Mitochondrial carnitine/acylcarnitine carrier protein (SLC25A20), Homo sapiens (entries 1 to 252 of 756)

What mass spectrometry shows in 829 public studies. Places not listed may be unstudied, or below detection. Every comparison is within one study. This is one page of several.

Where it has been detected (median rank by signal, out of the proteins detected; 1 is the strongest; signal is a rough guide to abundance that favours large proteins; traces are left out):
cardiac microtissue — rank 200 of 3300 (1 study)
primary hepatocytes — rank 260 of 4900 (3 studies, 250 to 290)
hepatocyte spheroids — rank 220 of 3200 (3 studies, 180 to 430)
Huh7 cells (Homo sapiens with MERS coronavirus) — rank 340 of 6900 (1 study)
jejunal enterocytes — rank 320 of 6200 (1 study)
hepatocytes — rank 250 of 3500 (7 studies, 150 to 460)
liver spheroids — rank 290 of 3700 (2 studies, 250 to 320)
liver — rank 400 of 4700 (21 studies, middle half 280 to 600)
interventricular septum — rank 450 of 5400 (1 study)
induced hepatocytes — rank 520 of 5900 (1 study)
left ventricle myocardium — rank 360 of 2700 (2 studies, 280 to 440)
left ventricle — rank 500 of 5000 (5 studies, 400 to 1400)
adipocytes — rank 440 of 3700 (2 studies, 380 to 500)
macrophages — rank 450 of 3600 (2 studies, 270 to 640)
Huh7 cells (Homo sapiens with Severe acute respiratory syndrome coronavirus 2) — rank 660 of 7600 (1 study)
jejunal mucosa — rank 610 of 6400 (1 study)
KMS-34 cells — rank 540 of 4700 (1 study)
2-cell embryo — rank 620 of 6100 (1 study)
valve interstitial cells — rank 720 of 7600 (1 study)
monocyte-derived dendritic cells — rank 390 of 2100 (1 study)
heart left ventricle — rank 490 of 3100 (5 studies, 380 to 1100)
occipital artery — rank 580 of 4200 (1 study)
right ventricle myocardium — rank 460 of 2600 (1 study)
CD4+ CAR-T cells — rank 650 of 5100 (1 study)
exocrine pancreas — rank 700 of 5800 (2 studies, 510 to 890)
CD8+ T cell clones — rank 510 of 2800 (1 study)
adipose tissue mast cells — rank 530 of 3000 (1 study)
leukemic stem/progenitor cells — rank 860 of 7800 (1 study)
germinal vesicle oocytes — rank 770 of 6000 (1 study)
soleus muscle — rank 700 of 4700 (2 studies, 610 to 790)
liver microtissues — rank 370 of 1300 (1 study)
bile duct — rank 700 of 4600 (1 study)
Huh7 cells (Homo sapiens with SARS coronavirus) — rank 840 of 6500 (1 study)
differentiated neural progenitor cells — rank 820 of 5900 (1 study)
pancreatic islets — rank 830 of 5800 (2 studies, 590 to 1100)
mobilized peripheral blood CD34+ cells — rank 1000 of 8300 (1 study)
pheochromocytoma cells — rank 660 of 3600 (1 study)
iPSC-derived cardioids — rank 760 of 4600 (1 study)
thoracic aorta — rank 950 of 6800 (1 study)
CD4+CCR6+ T cells — rank 820 of 5000 (1 study)
cytotrophoblast progenitor cells — rank 630 of 2900 (1 study)
head and neck squamous cell carcinoma tumor — rank 1100 of 9200 (1 study)
peripheral blood AML blasts — rank 880 of 5500 (1 study)
skin mast cells — rank 640 of 2900 (1 study)
type 1 skeletal muscle fibers — rank 520 of 1900 (1 study)
CD8+ CAR-T cells — rank 980 of 6400 (1 study)
K029A cells — rank 1000 of 6600 (1 study)
left atrium — rank 910 of 5300 (1 study)
differentiated neurons — rank 720 of 3200 (1 study)
monocytes (Homo sapiens with Zika virus) — rank 680 of 2800 (1 study)
heart — rank 760 of 3500 (4 studies, 340 to 1800)
AML blasts — rank 980 of 5800 (2 studies, 910 to 1100)
colon goblet cells — rank 1100 of 6800 (1 study)
temporal artery — rank 860 of 4200 (1 study)
adrenal gland — rank 1100 of 6300 (3 studies, 900 to 1700)
skin tumor — rank 1100 of 6500 (1 study)
peripheral blood leukemia cells — rank 1000 of 5600 (3 studies, 770 to 1100)
monocyte-derived macrophages — rank 980 of 5000 (8 studies, middle half 930 to 2000)
microglia — rank 1200 of 7200 (1 study)
craniopharyngioma — rank 850 of 3600 (1 study)
hepatic stellate cells — rank 1100 of 6400 (1 study)
intermediate monocytes — rank 920 of 4100 (1 study)
skeletal muscle — rank 680 of 2200 (15 studies, middle half 580 to 900)
proximal tubular epithelial cells — rank 1200 of 6400 (1 study)
bone marrow plasma cells — rank 1100 of 4900 (2 studies, 820 to 1300)
kidney tubulointerstitium — rank 1300 of 6800 (1 study)
monocyte-derived mature dendritic cells (Homo sapiens with Human alphaherpesvirus 1) — rank 970 of 3900 (1 study)
pancreas — rank 1000 of 4500 (5 studies, 870 to 1400)
RPMI-8226 cells — rank 1200 of 6200 (2 studies, 1000 to 1400)
brown adipocytes — rank 870 of 3100 (1 study)
kidney cortex — rank 1100 of 4600 (2 studies, 870 to 1300)
monocyte-derived mature dendritic cells (Homo sapiens with Human alphaherpesvirus 2) — rank 990 of 3900 (1 study)
THP-1 macrophages (Homo sapiens with Vaccinia virus) — rank 1400 of 7200 (1 study)
HepaRG cells — rank 750 of 2200 (3 studies, 720 to 830)
kidney — rank 1000 of 3900 (5 studies, 620 to 2500)
hepatocyte-like cells — rank 920 of 3300 (1 study)
bone marrow — rank 1000 of 3800 (2 studies, 720 to 1300)
peripheral blood leukocytes — rank 1000 of 4100 (1 study)
myocardium — rank 880 of 2800 (1 study)
CD4+ T cells — rank 1500 of 7700 (2 studies, 700 to 2200)
Caco-2 cells — rank 1200 of 5200 (3 studies, 680 to 2700)
N/TERT-1 keratinocytes — rank 1400 of 6900 (1 study)
terminal ileum — rank 660 of 1500 (1 study)
right atrium — rank 1300 of 5200 (2 studies, 1000 to 1500)
type 2 skeletal muscle fibers — rank 760 of 1900 (1 study)
myospheres — rank 860 of 2500 (1 study)
pelvis — rank 1300 of 5400 (1 study)
induced regulatory T cells — rank 1100 of 3500 (1 study)
CD34+ bone marrow cells — rank 1200 of 4100 (1 study)
metastatic pancreatic ductal adenocarcinoma tumor — rank 1500 of 7000 (1 study)
astrocytes — rank 1400 of 5600 (1 study)
hepatic progenitor cells — rank 1100 of 3400 (1 study)
testis — rank 1400 of 5700 (1 study)
pleura — rank 1400 of 5500 (1 study)
THP-1 macrophages — rank 1300 of 4800 (8 studies, middle half 1000 to 1800)
NCI-H292 cells — rank 1400 of 6000 (1 study)
visceral adipose tissue — rank 900 of 2400 (2 studies, 870 to 940)
skeletal muscle fibers — rank 860 of 2200 (7 studies, 440 to 1700)
activated CD4+ T cells — rank 1100 of 3400 (1 study)
peripheral blood mononuclear cells — rank 1400 of 5900 (5 studies, 1100 to 1800)
sperm — rank 1100 of 3300 (8 studies, middle half 880 to 1200)
Huh7 cells (Homo sapiens with Zika virus) — rank 800 of 1800 (1 study)
ileum — rank 1100 of 3500 (1 study)
platelets — rank 1100 of 3500 (5 studies, 920 to 1800)
astrocytes (Homo sapiens with Human immunodeficiency virus 1 with Severe acute respiratory syndrome coronavirus 2) — rank 1400 of 5600 (1 study)
induced neurons — rank 1700 of 7600 (3 studies, 1400 to 2400)
intestinal organoid monolayers (Homo sapiens with microbial community) — rank 1500 of 6300 (1 study)
oocytes — rank 850 of 1900 (1 study)
astrocytes (Homo sapiens with Severe acute respiratory syndrome coronavirus 2) — rank 1500 of 5600 (1 study)
brainstem — rank 1300 of 4000 (1 study)
anterior lens capsule — rank 1500 of 5500 (1 study)
skin-derived mast cells — rank 1300 of 4100 (1 study)
AML cells — rank 1500 of 5400 (2 studies, 1000 to 2000)
blood outgrowth endothelial cells — rank 1900 of 8300 (1 study)
MKN45 cells — rank 1000 of 2400 (1 study)
olfactory bulb — rank 1200 of 3300 (1 study)
293T cells — rank 1800 of 7600 (1 study)
osteoblasts — rank 1800 of 7100 (1 study)
Hs 578T cells — rank 1600 of 5800 (1 study)
transplanted colon organoids — rank 1500 of 4700 (1 study)
293T cells (Homo sapiens with Severe acute respiratory syndrome coronavirus 2) — rank 1900 of 7600 (1 study)
cultured adipocytes — rank 1700 of 6000 (1 study)
IMR-90 cells — rank 1900 of 7500 (1 study)
MRC-5 cells (Homo sapiens with Simian adenovirus Y25 with Severe acute respiratory syndrome coronavirus 2) — rank 1700 of 5900 (1 study)
pelvis bone marrow — rank 1600 of 5500 (1 study)
cultured cancer cells — rank 2000 of 8300 (1 study)
SW1463 cells — rank 2100 of 8600 (1 study)
bone marrow mesenchymal stem cells — rank 1600 of 5500 (2 studies, 560 to 2700)
liver metastasis — rank 1900 of 7000 (1 study)
blood — rank 1300 of 3400 (1 study)
MRC-5 cells — rank 1700 of 5900 (1 study)
CD3+ T cells — rank 1300 of 3100 (1 study)
memory T cells — rank 1700 of 5500 (1 study)
vertebra — rank 1700 of 5700 (1 study)
MM.1S cells — rank 1700 of 5600 (6 studies, 1100 to 3500)
lung — rank 1700 of 5300 (6 studies, 1300 to 2900)
neuroepithelial stem cells — rank 1300 of 3200 (1 study)
iPSC-derived dopaminergic neurons — rank 2100 of 8800 (1 study)
3D bone model — rank 1300 of 3300 (1 study)
synovial membrane — rank 1900 of 7000 (1 study)
mature monocyte-derived dendritic cells (Homo sapiens with human herpesvirus 1) — rank 1400 of 3800 (1 study)
Huh7 cells (Homo sapiens with Poliovirus) — rank 990 of 1800 (1 study)
subcutaneous adipose tissue — rank 1500 of 3900 (3 studies, 810 to 1500)
iPSC-derived astrocytes — rank 1900 of 6800 (4 studies, 1500 to 3100)
cardiac endothelial cells — rank 2200 of 8400 (1 study)
T47D cells — rank 1800 of 5600 (5 studies, 1200 to 2000)
skeletal muscle myotubes — rank 1400 of 3400 (2 studies, 950 to 1800)
colorectal adenoma — rank 1900 of 6300 (2 studies, 1600 to 2200)
monocytes — rank 1300 of 2900 (4 studies, 610 to 2400)
kidney endothelial cells — rank 2200 of 8500 (1 study)
blood neutrophils — rank 1500 of 3800 (9 studies, middle half 1300 to 1700)
monocyte-derived mature dendritic cells — rank 1500 of 3900 (1 study)
bone marrow mesenchymal stromal cells — rank 1700 of 4800 (2 studies, 1400 to 2000)
olfactory mucosa — rank 1400 of 3300 (1 study)
HFFF2 cells (Homo sapiens with Human betaherpesvirus 5) — rank 2000 of 6800 (1 study)
Huh7 cells — rank 2000 of 7200 (11 studies, middle half 940 to 2900)
liver endothelial cells — rank 2200 of 8400 (1 study)
OPM-2 cells — rank 2200 of 8100 (1 study)
mature monocyte-derived dendritic cells — rank 1500 of 3800 (1 study)
NCI-H929 cells — rank 2200 of 8500 (1 study)
lung endothelial cells — rank 2200 of 8500 (1 study)
naive T cells — rank 1800 of 5400 (1 study)
placenta barrier model — rank 2100 of 7000 (1 study)
iPSC-derived astrocytes (Homo sapiens with JC polyomavirus) — rank 2100 of 7600 (1 study)
temporal cortex — rank 1700 of 4800 (2 studies, 1400 to 2000)
vertebra bone marrow — rank 1800 of 5400 (1 study)
blood platelets — rank 1400 of 3200 (3 studies, 860 to 2200)
lung microvascular endothelial cells — rank 1700 of 4600 (1 study)
duodenum — rank 950 of 1500 (1 study)
cortical organoids — rank 1700 of 4900 (2 studies, 1200 to 2200)
T cells — rank 1600 of 3900 (6 studies, 760 to 2400)
OCI-AML2 cells — rank 1700 of 4400 (1 study)
Merkel cell carcinoma xenograft tumor (Homo sapiens with Mus musculus) — rank 2600 of 11000 (1 study)
esophagus — rank 1900 of 5900 (2 studies, 1500 to 2300)
colon — rank 1700 of 4400 (5 studies, 710 to 2100)
synovial fibroblasts — rank 2000 of 6000 (1 study)
right atrial appendage — rank 1600 of 3900 (1 study)
neutrophils — rank 1500 of 3200 (3 studies, 1400 to 2300)
melanoma — rank 2000 of 6100 (2 studies, 1300 to 2700)
Huh7 cells (Homo sapiens with Dengue virus) — rank 1100 of 1800 (1 study)
MAST109 cells — rank 2400 of 8700 (1 study)
endothelial colony forming cells — rank 2400 of 8300 (1 study)
sputum — rank 1300 of 2600 (1 study)
C3A cells — rank 1500 of 3400 (1 study)
pancreatic duct-like organoids — rank 1700 of 4200 (1 study)
B cells — rank 1800 of 4900 (2 studies, 780 to 2900)
muscle-tendon tissue — rank 1400 of 3000 (1 study)
carotid atherosclerotic plaque — rank 1800 of 4400 (1 study)
glioblastoma primary cells — rank 1500 of 3200 (1 study)
liver sinusoidal endothelial cells — rank 2200 of 6800 (1 study)
kidney tubular epithelial cells — rank 2600 of 9200 (1 study)
Capan-2 cells — rank 1900 of 4900 (1 study)
LNCaP cells — rank 2100 of 6100 (6 studies, 1500 to 3100)
D283 Med cells — rank 2600 of 9600 (1 study)
mature monocyte-derived dendritic cells (Homo sapiens with human herpesvirus 2) — rank 1700 of 3800 (1 study)
HFFF2 cells — rank 2200 of 6700 (1 study)
NUGC-4 cells — rank 1300 of 2300 (1 study)
iPSC-derived cardiomyocytes — rank 1800 of 4600 (6 studies, 1100 to 4200)
lung tumor — rank 2200 of 6600 (3 studies, 2100 to 2800)
SH-SY5Y cells — rank 2400 of 7500 (12 studies, middle half 2000 to 3400)
pancreatic tumor — rank 2500 of 8200 (2 studies, 2000 to 3000)
iPSC-derived microglia — rank 1900 of 4800 (4 studies, 680 to 2400)
blastocyst — rank 2100 of 5800 (1 study)
thyroid — rank 1200 of 1900 (1 study)
exocrine pancreas parenchyma — rank 1400 of 2500 (1 study)
sonicate fluid — rank 1500 of 2700 (1 study)
patient-derived tumoroids — rank 2300 of 6600 (1 study)
DKFZ-BT66 cells — rank 2100 of 5700 (1 study)
Huh1 cells — rank 2100 of 5900 (2 studies, 2000 to 2300)
CD8+ T cells — rank 1400 of 2500 (2 studies, 1100 to 1700)
breast tumor — rank 1800 of 4400 (4 studies, 950 to 2200)
KCNR cells — rank 2600 of 8700 (1 study)
Burkitt lymphoma tumor — rank 2000 of 4900 (1 study)
breast — rank 2200 of 5900 (3 studies, 1600 to 2700)
aortic endothelial cells — rank 2600 of 8600 (1 study)
nasal mucosa — rank 1800 of 4000 (1 study)
dermal fibroblasts — rank 2100 of 5700 (7 studies, 1400 to 2400)
cerebral cortex — rank 2100 of 5500 (4 studies, 1600 to 2800)
keratinocytes — rank 1900 of 4400 (2 studies, 1500 to 2200)
bronchoalveolar lavage fluid — rank 1900 of 4600 (1 study)
KM12C cells — rank 2400 of 6800 (1 study)
mesenchymal stem cells — rank 1500 of 2700 (1 study)
acute myeloid leukemia cells — rank 1900 of 4300 (1 study)
Huh-7 Lunet cells — rank 1500 of 2700 (1 study)
skull — rank 1900 of 4200 (2 studies, 1500 to 2200)
thymus — rank 1600 of 3100 (1 study)
hippocampus — rank 2100 of 5300 (1 study)
skull bone marrow — rank 1900 of 4300 (1 study)
imBMEP-A cells — rank 1700 of 3500 (1 study)
SaOS-2 cells — rank 2100 of 5400 (2 studies, 2100 to 2200)
iPSC-derived macrophages — rank 2000 of 4500 (4 studies, 820 to 3100)
MEG-01 cells — rank 2500 of 7300 (2 studies, 1300 to 3700)
AsPC-1 cells — rank 2400 of 6700 (1 study)
iPSC-derived neural cells — rank 2700 of 8300 (1 study)
midbrain organoids — rank 2300 of 6300 (1 study)
KURAMOCHI cells — rank 2100 of 5100 (1 study)
DKFZ-BT40 cells — rank 2200 of 5600 (1 study)
pericytes — rank 2400 of 6500 (1 study)
iPSC-derived neurons — rank 2400 of 6800 (4 studies, 2100 to 2700)
cardiac organoids — rank 2200 of 5200 (2 studies, 2100 to 2200)
glioblastoma cells — rank 2500 of 7200 (3 studies, 1400 to 3200)
HFF-1 cells (Homo sapiens with Human betaherpesvirus 5) — rank 2100 of 5100 (1 study)
THP-1 cells — rank 2200 of 5400 (6 studies, 1600 to 4000)
colon mucosa — rank 2000 of 4200 (3 studies, 1200 to 2700)
brain endothelial cells — rank 2800 of 8500 (1 study)
HepAD38 cells — rank 2000 of 4400 (1 study)
HepG2 cells — rank 2500 of 6700 (17 studies, middle half 2200 to 2900)
gingival fibroblasts (Homo sapiens with Human alphaherpesvirus 1) — rank 2200 of 5200 (1 study)
HAP1 cells — rank 2600 of 7100 (8 studies, middle half 2400 to 3100)
SET-2 cells — rank 2300 of 5900 (1 study)
pancreatic stroma — rank 1400 of 2000 (1 study)
MUTZ-3 cells — rank 2000 of 4200 (1 study)